# Macaca mulatta YWHAZ 14-3-3 protein zeta/delta [F7HBD4]

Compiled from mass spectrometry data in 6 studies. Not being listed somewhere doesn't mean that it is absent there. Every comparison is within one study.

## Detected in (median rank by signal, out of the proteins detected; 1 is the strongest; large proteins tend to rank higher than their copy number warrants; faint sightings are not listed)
• hypothalamus: no. 18 of 6100 (1 study)
• superior temporal gyrus: no. 25 of 6000 (1 study)
• dorsolateral prefrontal cortex: no. 15 of 1100 (1 study)
• entorhinal cortex: no. 17 of 1300 (1 study)
• primary visual cortex: no. 17 of 1200 (1 study)
• carotid artery: no. 120 of 4500 (1 study)
• seminal plasma: no. 210 of 1600 (1 study)
• cerebrospinal fluid: no. 520 of 750 (1 study)

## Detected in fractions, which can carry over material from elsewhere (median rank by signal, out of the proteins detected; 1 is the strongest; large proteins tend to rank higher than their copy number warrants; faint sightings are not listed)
• lens nucleus, water-soluble fraction: no. 49 of 180 (1 study)
• lens nucleus, water-insoluble fraction: no. 65 of 270 (1 study)
• amniotic fluid, depleted of abundant proteins: no. 160 of 1300 (1 study)

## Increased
• gestation day 110 vs day 85, in albumin-depleted amniotic fluid from pregnant rhesus macaques: 1.3-fold (n=7)

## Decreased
• gestation day 135 vs day 110, in albumin-depleted amniotic fluid from pregnant rhesus macaques: 1.5-fold (n=7)